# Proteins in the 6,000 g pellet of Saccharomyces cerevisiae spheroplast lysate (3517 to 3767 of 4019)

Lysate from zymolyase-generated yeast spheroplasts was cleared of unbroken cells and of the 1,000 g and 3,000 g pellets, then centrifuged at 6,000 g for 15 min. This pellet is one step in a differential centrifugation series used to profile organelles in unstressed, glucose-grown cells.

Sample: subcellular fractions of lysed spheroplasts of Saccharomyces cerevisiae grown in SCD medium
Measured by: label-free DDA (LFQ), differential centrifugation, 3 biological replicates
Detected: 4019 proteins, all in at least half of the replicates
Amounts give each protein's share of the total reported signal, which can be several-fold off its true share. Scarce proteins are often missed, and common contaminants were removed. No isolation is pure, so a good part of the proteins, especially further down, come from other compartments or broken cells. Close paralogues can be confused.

RUP1, UBA domain-containing protein RUP1; 11 ppm, known location: cytoplasm and nucleus
UFD4, Ubiquitin fusion degradation protein 4; 11 ppm
RRN10, RNA polymerase I-specific transcription initiation factor RRN10; 11 ppm, known location: nucleus and nucleolus
YLL054C, Uncharacterized transcriptional regulatory protein YLL054C; 11 ppm, known location: nucleus
MIX23, Mitochondrial intermembrane space cysteine motif-containing protein MIX23; 11 ppm, known location: mitochondrion
ATP25, ATPase synthesis protein 25, mitochondrial; 11 ppm, known location: mitochondrion
SAP30, Transcriptional regulatory protein SAP30; 11 ppm, known location: nucleus
TRM9, tRNA (carboxymethyluridine(34)-5-O)-methyltransferase; 11 ppm, known location: cytoplasm and nucleus
YCL049C, Uncharacterized protein YCL049C; 11 ppm
PLB2, Lysophospholipase 2; 11 ppm, known location: secreted and cell wall
OCA4, Protein OCA4; 11 ppm
HSM3, DNA mismatch repair protein HSM3; 11 ppm, known location: cytoplasm
PEX5, Peroxisomal targeting signal receptor; 11 ppm, known location: cytoplasm and cytosol
IAH1, Isoamyl acetate-hydrolyzing esterase; 11 ppm
JJJ1, J protein JJJ1; 11 ppm, known location: nucleus
FMP32, Protein FMP32, mitochondrial; 11 ppm, known location: mitochondrion and membrane
SNP1, U1 small nuclear ribonucleoprotein 70 kDa homolog; 11 ppm, known location: nucleus
YJR096W, Uncharacterized oxidoreductase YJR096W; 11 ppm
PAN2, PAN2-PAN3 deadenylation complex catalytic subunit PAN2; 11 ppm, known location: cytoplasm
HFA1, Acetyl-CoA carboxylase, mitochondrial; 11 ppm, known location: mitochondrion
REX3, RNA exonuclease 3; 11 ppm, known location: cytoplasm and nucleus
EAF5, Chromatin modification-related protein EAF5; 11 ppm, known location: nucleus
BTN2, Protein BTN2; 11 ppm, detected in 2 of 3, known location: cytoplasm and late endosome
FIN1, Filament protein FIN1; 11 ppm, known location: nucleus and cytoplasm
YLR126C, Putative glutamine amidotransferase YLR126C; 11 ppm, detected in 2 of 3, known location: cytoplasm
UBP5, Ubiquitin carboxyl-terminal hydrolase 5; 11 ppm
ECT1, Ethanolamine-phosphate cytidylyltransferase; 11 ppm, known location: cytoplasm and nucleus
CWC15, Pre-mRNA-splicing factor CWC15; 11 ppm, known location: nucleus
YGR117C, Uncharacterized protein YGR117C; 11 ppm
THI80, Thiamine pyrophosphokinase; 11 ppm
RNH1, Ribonuclease H; 11 ppm
SWA2, Auxilin-like clathrin uncoating factor SWA2; 11 ppm, known location: cytoplasm and endoplasmic reticulum
YJR011C, Uncharacterized protein YJR011C; 11 ppm
AHC2, ADA histone acetyltransferase complex component 2; 11 ppm, known location: cytoplasm and nucleus
PSK2, Serine/threonine-protein kinase PSK2; 11 ppm, known location: cytoplasm
BUD17, Putative pyridoxal kinase BUD17; 11 ppm, known location: cytoplasm and nucleus
MUD1, U1 small nuclear ribonucleoprotein A; 11 ppm, known location: nucleus
BSC6, Bypass of stop codon protein 6; 11 ppm, known location: Golgi
LAG2, Cullin-associated NEDD8-dissociated protein 1 homolog; 11 ppm, detected in 2 of 3
URH1, Uridine nucleosidase; 11 ppm, known location: cytoplasm and nucleus
MET12, Methylenetetrahydrofolate reductase 1; 11 ppm
CBP1, Cytochrome B pre-mRNA-processing protein 1; 11 ppm, known location: mitochondrion
MTC3, Maintenance of telomere capping protein 3, mitochondrial; 11 ppm, known location: mitochondrion
RNH202, Ribonuclease H2 subunit B; 11 ppm, known location: nucleus
SWC3, SWR1-complex protein 3; 11 ppm, known location: nucleus
SQS1, Protein SQS1; 11 ppm, known location: cytoplasm and nucleus
CRD1, Cardiolipin synthase (CMP-forming); 11 ppm, known location: mitochondrion
MED6, Mediator of RNA polymerase II transcription subunit 6; 11 ppm, known location: nucleus
AAC3, ADP,ATP carrier protein 3; 11 ppm, known location: mitochondrion
HAP5, Transcriptional activator HAP5; 11 ppm, known location: nucleus
SEI1, Seipin; 11 ppm, detected in 2 of 3, known location: endoplasmic reticulum
MSM1, Methionine--tRNA ligase, mitochondrial; 11 ppm, known location: mitochondrion
MSB3, GTPase-activating protein GYP3; 11 ppm, detected in 2 of 3, known location: cytoplasm and bud
TRM10, tRNA (guanine(9)-N1)-methyltransferase; 11 ppm, known location: cytoplasm and nucleus
FOX2, Peroxisomal hydratase-dehydrogenase-epimerase; 11 ppm, known location: peroxisome
VIR1, Protein virilizer; 11 ppm, known location: cytoplasm and nucleus
POP7, Ribonucleases P/MRP protein subunit POP7; 11 ppm, detected in 2 of 3, known location: nucleus
NNR2, ATP-dependent (S)-NAD(P)H-hydrate dehydratase; 11 ppm, known location: cytoplasm
ART5, Arrestin-related trafficking adapter 5; 11 ppm
COG5, Conserved oligomeric Golgi complex subunit 5; 11 ppm, known location: Golgi
CEF1, Pre-mRNA-splicing factor CEF1; 11 ppm, known location: cytoplasm and nucleus
SFP1, Transcription factor SFP1; 11 ppm, known location: cytoplasm and nucleus
CLB2, G2/mitotic-specific cyclin-2; 10 ppm
DIB1, Spliceosomal protein DIB1; 10 ppm, known location: nucleus
PRP42, U1 small nuclear ribonucleoprotein component PRP42; 10 ppm, known location: nucleus
ALY1, Arrestin-related trafficking adapter 6; 10 ppm, known location: cytoplasm
CMC1, COX assembly mitochondrial protein; 10 ppm, known location: mitochondrion
VHS3, Phosphopantothenoylcysteine decarboxylase subunit VHS3; 10 ppm
CUE2, Endonuclease CUE2; 10 ppm
STP22, Suppressor protein STP22 of temperature-sensitive alpha-factor receptor and arginine permease; 10 ppm, known location: cytoplasm and endosome
MLH1, DNA mismatch repair protein MLH1; 10 ppm, known location: nucleus
CMK2, Calcium/calmodulin-dependent protein kinase II; 10 ppm
RAD10, DNA repair protein RAD10; 10 ppm, known location: nucleus
MCM10, Minichromosome maintenance protein 10; 10 ppm, known location: nucleus
WAR1, Weak acid resistance protein 1; 10 ppm, known location: nucleus
PET54, Protein PET54; 10 ppm, known location: mitochondrion
CAR2, Ornithine aminotransferase; 10 ppm, known location: cytoplasm
COG3, Conserved oligomeric Golgi complex subunit 3; 10 ppm, known location: Golgi
SRB5, Mediator of RNA polymerase II transcription subunit 18; 10 ppm, detected in 2 of 3, known location: nucleus
MBP1, Transcription factor MBP1; 10 ppm, known location: nucleus
RTP1, RNA polymerase II assembly factor RTP1; 10 ppm, known location: cytoplasm
AGE1, ADP-ribosylation factor GTPase-activating protein effector protein 1; 10 ppm, detected in 2 of 3, known location: cytoplasm
BYE1, Transcription factor BYE1; 10 ppm, known location: nucleus
ELG1, Telomere length regulation protein ELG1; 10 ppm, known location: nucleus and chromosome
FBP26, Fructose-2,6-bisphosphatase; 10 ppm
GMC1, Putative multicopper oxidase GMC1; 10 ppm, detected in 2 of 3
PCL6, PHO85 cyclin-6; 10 ppm, known location: cytoplasm and nucleus
MDM12, Mitochondrial distribution and morphology protein 12; 10 ppm, known location: mitochondrion and endoplasmic reticulum
YKL091C, CRAL-TRIO domain-containing protein YKL091C; 10 ppm
ESL1, EST/SMG-like protein 1; 10 ppm
OXP1, 5-oxoprolinase; 10 ppm, known location: cytoplasm
RRM3, ATP-dependent DNA helicase RRM3; 10 ppm, known location: nucleus and chromosome
UAF30, Upstream activation factor subunit UAF30; 10 ppm, known location: nucleus and nucleolus
UGA3, Transcriptional activator protein UGA3; 10 ppm, known location: nucleus
TSR3, 18S rRNA aminocarboxypropyltransferase; 9.9 ppm, known location: cytoplasm and nucleus
YPL068C, Uncharacterized protein YPL068C; 9.8 ppm, detected in 2 of 3, known location: nucleus
SKP2, F-box protein SKP2; 9.8 ppm, known location: cytoplasm
LYS14, Lysine biosynthesis regulatory protein LYS14; 9.8 ppm, known location: nucleus
ESC2, Protein ESC2; 9.8 ppm, known location: cytoplasm and nucleus
EMI1, Early meiotic induction protein 1; 9.8 ppm
SNF11, Transcription regulatory protein SNF11; 9.8 ppm, known location: nucleus
ULS1, ATP-dependent helicase ULS1; 9.8 ppm, known location: nucleus
RTT101, Cullin-8; 9.8 ppm, known location: cytoplasm and nucleus
SSK1, Osmolarity two-component system protein SSK1; 9.8 ppm, known location: cytoplasm
PTP3, Tyrosine-protein phosphatase 3; 9.7 ppm, known location: cytoplasm
GEP3, Genetic interactor of prohibitins 3, mitochondrial; 9.7 ppm, known location: mitochondrion
VPS75, Vacuolar protein sorting-associated protein 75; 9.7 ppm, known location: nucleus
BUD13, Pre-mRNA-splicing factor CWC26; 9.7 ppm, detected in 2 of 3, known location: cytoplasm and nucleus
BUG1, Binder of USO1 and GRH1 protein 1; 9.7 ppm, known location: cytoplasm and Golgi
HIT1, Protein HIT1; 9.7 ppm
PXP1, 2-hydroxyacyl-CoA lyase; 9.7 ppm, known location: cytoplasm and peroxisome
HEM25, Mitochondrial glycine transporter; 9.7 ppm, known location: mitochondrion
MXR2, Peptide methionine sulfoxide reductase 2; 9.7 ppm
TFB6, General transcription and DNA repair factor IIH subunit TFB6; 9.6 ppm, known location: cytoplasm and nucleus
ENA1, Sodium/potassium exporting P-type ATPase 1; 9.6 ppm, detected in 2 of 3, known location: cell membrane
DSS1, Exoribonuclease II, mitochondrial; 9.6 ppm, known location: mitochondrion
TDA11, Topoisomerase I damage affected protein 11; 9.6 ppm, known location: cytoplasm
AVO1, Target of rapamycin complex 2 subunit AVO1; 9.5 ppm, known location: cell membrane and vacuole
CTF4, DNA polymerase alpha-binding protein; 9.5 ppm, known location: nucleus
AIM39, Altered inheritance of mitochondria protein 39, mitochondrial; 9.5 ppm, known location: mitochondrion
BNR1, BNI1-related protein 1; 9.5 ppm
IGO1, mRNA stability protein IGO1; 9.5 ppm
AIM11, Altered inheritance of mitochondria protein 11; 9.5 ppm, detected in 2 of 3, known location: membrane
ADI1, Acireductone dioxygenase; 9.5 ppm, known location: cytoplasm and nucleus
ATR1, Aminotriazole resistance protein; 9.5 ppm, known location: membrane
TRI1, Protein TRI1; 9.4 ppm, known location: cytoplasm and nucleus
DIA4, Serine--tRNA ligase, mitochondrial; 9.4 ppm, known location: mitochondrion
MSR1, Arginine--tRNA ligase, mitochondrial; 9.4 ppm, known location: mitochondrion
ESA1, Histone acetyltransferase ESA1; 9.4 ppm
YDL144C, Uncharacterized protein YDL144C; 9.4 ppm, known location: cytoplasm and nucleus
GCG1, Glutathione-specific gamma-glutamylcyclotransferase; 9.4 ppm, known location: cytoplasm and nucleus
UNG1, Uracil-DNA glycosylase; 9.4 ppm, known location: mitochondrion and nucleus
MTQ1, Mitochondrial MRF1 N(5)-glutamine methyltransferase MTQ1; 9.3 ppm, detected in 2 of 3, known location: mitochondrion
SRS2, ATP-dependent DNA helicase SRS2; 9.3 ppm, detected in 2 of 3, known location: nucleus
ATG20, Autophagy-related protein 20; 9.3 ppm, known location: endosome membrane and preautophagosomal structure membrane
HIS2, Histidinol-phosphatase; 9.3 ppm
YDL183C, Uncharacterized protein YDL183C; 9.2 ppm
NDD1, Nuclear division defective protein 1; 9.2 ppm, detected in 2 of 3, known location: cytoplasm and nucleus
SPE1, Ornithine decarboxylase; 9.2 ppm, known location: cytoplasm
UBA4, Adenylyltransferase and sulfurtransferase UBA4; 9.2 ppm, known location: cytoplasm and cytosol
VID30, GID complex subunit 1; 9.2 ppm, known location: nucleus and cytoplasm
UBP16, Ubiquitin carboxyl-terminal hydrolase 16; 9.1 ppm, detected in 2 of 3
SNG1, Nitrosoguanidine resistance protein SNG1; 9.1 ppm, known location: membrane
NCS6, Cytoplasmic tRNA 2-thiolation protein 1; 9.1 ppm, known location: cytoplasm and mitochondrion
YDR179W-A, Uncharacterized protein YDR179W-A; 9.1 ppm
YPR153W, Uncharacterized protein YPR153W; 9.1 ppm, known location: membrane
TDA7, Topoisomerase I damage affected protein 7; 9 ppm, known location: vacuole
DUR1,2, Urea amidolyase; 9 ppm
MET8, Siroheme biosynthesis protein MET8; 9 ppm
YPR127W, Putative pyridoxal reductase; 9 ppm, known location: cytoplasm and nucleus
KAP114, Importin subunit beta-5; 9 ppm, known location: cytoplasm and nucleus
ESL2, EST/SMG-like protein 2; 9 ppm, known location: cytoplasm and nucleus
PRP4, U4/U6 small nuclear ribonucleoprotein PRP4; 9 ppm, known location: nucleus
LPP1, Lipid phosphate phosphatase 1; 8.9 ppm, detected in 2 of 3, known location: Golgi
COS6, Protein COS6; 8.9 ppm, detected in 2 of 3, known location: membrane
FUR4, Uracil permease; 8.9 ppm, detected in 2 of 3, known location: membrane
CAD1, AP-1-like transcription factor YAP2; 8.8 ppm, known location: cytoplasm and nucleus
PPM1, Leucine carboxyl methyltransferase 1; 8.8 ppm
AIM19, Altered inheritance of mitochondria protein 19, mitochondrial; 8.8 ppm, detected in 2 of 3, known location: mitochondrion
COA4, Cytochrome oxidase assembly factor 4; 8.8 ppm, detected in 2 of 3, known location: mitochondrion
SWC5, SWR1-complex protein 5; 8.7 ppm, known location: nucleus
PGS1, CDP-diacylglycerol--glycerol-3-phosphate 3-phosphatidyltransferase; 8.7 ppm, known location: mitochondrion
YML131W, Uncharacterized membrane protein YML131W; 8.7 ppm, known location: membrane
IQG1, Ras GTPase-activating-like protein IQG1; 8.7 ppm, detected in 2 of 3, known location: bud neck
RAV1, Regulator of V-ATPase in vacuolar membrane protein 1; 8.7 ppm, known location: endomembrane system
SAS2, Histone acetyltransferase SAS2; 8.7 ppm, known location: cytoplasm and nucleus
YDR444W, Putative lipase YDR444W; 8.7 ppm, known location: cytoplasm
SNU66, 66 kDa U4/U6.U5 small nuclear ribonucleoprotein component; 8.6 ppm, known location: nucleus
YDR115W, Large ribosomal subunit protein bL34m; 8.6 ppm, known location: mitochondrion
YDL177C, IMPACT family member YDL177C; 8.6 ppm
UBP14, Ubiquitin carboxyl-terminal hydrolase 14; 8.6 ppm, known location: cytoplasm and nucleus
AHC1, Protein AHC1; 8.6 ppm, known location: cytoplasm and nucleus
ATG40, Autophagy-related protein 40; 8.6 ppm, known location: endoplasmic reticulum and preautophagosomal structure membrane
AIR1, Protein AIR1; 8.6 ppm, known location: cytoplasm and nucleus
BNA7, Kynurenine formamidase; 8.6 ppm
PIK1, Phosphatidylinositol 4-kinase PIK1; 8.6 ppm, known location: nucleus and Golgi
CIA1, Cytosolic iron-sulfur protein assembly protein 1; 8.6 ppm, known location: cytoplasm and nucleus
YLF2, Obg-like ATPase homolog; 8.5 ppm, known location: mitochondrion
VAC17, vacuole-related protein 17; 8.5 ppm, detected in 2 of 3, known location: vacuole
NSL1, Kinetochore-associated protein NSL1; 8.5 ppm, detected in 2 of 3, known location: nucleus and chromosome
SGM1, Protein SGM1; 8.5 ppm, detected in 2 of 3, known location: Golgi
TSC11, Target of rapamycin complex 2 subunit TSC11; 8.4 ppm, known location: cell membrane and vacuole
URC2, Uracil catabolism protein 2; 8.4 ppm, known location: cytoplasm and nucleus
SNU56, 56 kDa U1 small nuclear ribonucleoprotein component; 8.4 ppm, known location: nucleus
CPD1, 2',3'-cyclic-nucleotide 3'-phosphodiesterase; 8.4 ppm, known location: Golgi
KIN28, Serine/threonine-protein kinase KIN28; 8.4 ppm, known location: nucleus
UBX6, UBX domain-containing protein 6; 8.4 ppm
MUS81, Crossover junction endonuclease MUS81; 8.4 ppm, known location: nucleus
BCH2, Protein BCH2; 8.4 ppm, known location: Golgi
SCW11, Probable family 17 glucosidase SCW11; 8.4 ppm, known location: secreted and cell wall
BUD8, Bud site selection protein 8; 8.3 ppm, known location: cell membrane and bud tip
BMT6, 25S rRNA (uridine(2843)-N(3))-methyltransferase; 8.3 ppm, known location: cytoplasm and nucleus
PRP46, Pre-mRNA-splicing factor PRP46; 8.3 ppm, known location: cytoplasm and nucleus
PET8, Putative mitochondrial carrier protein PET8; 8.3 ppm, detected in 2 of 3, known location: mitochondrion
PEX10, Peroxisome biogenesis factor 10; 8.3 ppm, detected in 2 of 3, known location: peroxisome
PSD2, Phosphatidylserine decarboxylase proenzyme 2; 8.3 ppm, known location: Golgi and endosome membrane
LUC7, Protein LUC7; 8.3 ppm, known location: nucleus
CTF13, Centromere DNA-binding protein complex CBF3 subunit C; 8.3 ppm, known location: nucleus and chromosome
CDC23, Anaphase-promoting complex subunit CDC23; 8.2 ppm, known location: nucleus and chromosome
SAP185, SIT4-associating protein SAP185; 8.2 ppm
CHA1, Catabolic L-serine/threonine dehydratase; 8.2 ppm, detected in 2 of 3, known location: mitochondrion
MAK10, N-alpha-acetyltransferase 35, NatC auxiliary subunit; 8.2 ppm, known location: cytoplasm
PTR3, SPS-sensor component PTR3; 8.2 ppm, known location: cell membrane
USB1, U6 snRNA phosphodiesterase 1; 8.2 ppm, known location: nucleus and mitochondrion
UFO1, Ubiquitin ligase complex F-box protein UFO1; 8.2 ppm
ETP1, RING finger protein ETP1; 8.2 ppm, known location: cytoplasm
SAL1, Truncated non-functional calcium-binding mitochondrial carrier SAL1-1; 8.2 ppm, known location: mitochondrion
CYB2, L-lactate dehydrogenase (cytochrome); 8.2 ppm, known location: mitochondrion
YER034W, Uncharacterized protein YER034W; 8.2 ppm
SET5, Histone-lysine N-methyltransferase SET5; 8.1 ppm, known location: nucleus and chromosome
TAM41, Phosphatidate cytidylyltransferase, mitochondrial; 8.1 ppm, known location: mitochondrion
SSK2, MAP kinase kinase kinase SSK2; 8.1 ppm, detected in 2 of 3
DPH6, Diphthine--ammonia ligase; 8.1 ppm, known location: cytoplasm
AEP2, ATPase expression protein 2, mitochondrial; 8.1 ppm, known location: mitochondrion
RUD3, GRIP domain-containing protein RUD3; 8.1 ppm, known location: Golgi
ADH4, Alcohol dehydrogenase 4; 8.1 ppm, known location: mitochondrion
CNA1, Serine/threonine-protein phosphatase 2B catalytic subunit A1; 8.1 ppm
YGR017W, Uncharacterized protein YGR017W; 8.1 ppm
STB1, Protein STB1; 8.1 ppm, known location: cytoplasm and nucleus
TDA9, Probable transcription factor TDA9; 8.1 ppm, known location: nucleus
CTK1, CTD kinase subunit alpha; 8.1 ppm, known location: nucleus and nucleolus
YJL068C, S-formylglutathione hydrolase; 8 ppm, known location: cytoplasm
GTF1, Glutamyl-tRNA(Gln) amidotransferase subunit F, mitochondrial; 8 ppm, known location: mitochondrion
YDR248C, Probable gluconokinase; 8 ppm, known location: cytoplasm
MSE1, Glutamate--tRNA ligase, mitochondrial; 8 ppm, known location: mitochondrion
TGS1, Trimethylguanosine synthase; 7.9 ppm, known location: nucleus and nucleolus
DOC1, Anaphase-promoting complex subunit DOC1; 7.9 ppm, known location: cytoplasm and nucleus
MAK31, N-alpha-acetyltransferase 38, NatC auxiliary subunit; 7.9 ppm
TAD1, tRNA-specific adenosine deaminase 1; 7.9 ppm
CTF18, Chromosome transmission fidelity protein 18; 7.9 ppm, known location: nucleus
BAT2, Branched-chain-amino-acid aminotransferase, cytosolic; 7.8 ppm, known location: cytoplasm
AZF1, Transcription factor AZF1; 7.8 ppm, known location: nucleus and cytoplasm
ESC8, Protein ESC8; 7.8 ppm, known location: cytoplasm and nucleus
QRI7, tRNA N6-adenosine threonylcarbamoyltransferase, mitochondrial; 7.8 ppm, known location: mitochondrion
ATG18, Autophagy-related protein 18; 7.8 ppm, known location: preautophagosomal structure membrane and vacuole
RQC1, Ribosome quality control complex subunit 1; 7.8 ppm, known location: cytoplasm
ECM30, Protein ECM30; 7.8 ppm, known location: cytoplasm
PKH1, Serine/threonine-protein kinase PKH1; 7.7 ppm
PTK1, Serine/threonine-protein kinase PTK1/STK1; 7.7 ppm, detected in 2 of 3
SLU7, Pre-mRNA-splicing factor SLU7; 7.7 ppm, known location: nucleus
COS10, Protein COS10; 7.7 ppm, known location: membrane
YMR087W, Probable ADP-ribose 1''-phosphate phosphatase YML087W; 7.7 ppm
ISY1, Pre-mRNA-splicing factor ISY1; 7.6 ppm, known location: cytoplasm and nucleus
YKL023W, Uncharacterized protein YKL023W; 7.6 ppm, known location: cytoplasm
ICT1, 1-acylglycerol-3-phosphate O-acyltransferase ICT1; 7.6 ppm, detected in 2 of 3
CTK3, CTD kinase subunit gamma; 7.6 ppm, known location: nucleus and nucleolus
OTU1, Ubiquitin thioesterase OTU1; 7.5 ppm, known location: cytoplasm and nucleus
VHR1, Transcription factor VHR1; 7.5 ppm, known location: cytoplasm and nucleus
CUS1, Cold sensitive U2 snRNA suppressor 1; 7.5 ppm, known location: nucleus
TDH1, Glyceraldehyde-3-phosphate dehydrogenase 1; 7.5 ppm, known location: cytoplasm
ECM27, Protein ECM27; 7.5 ppm, detected in 2 of 3, known location: membrane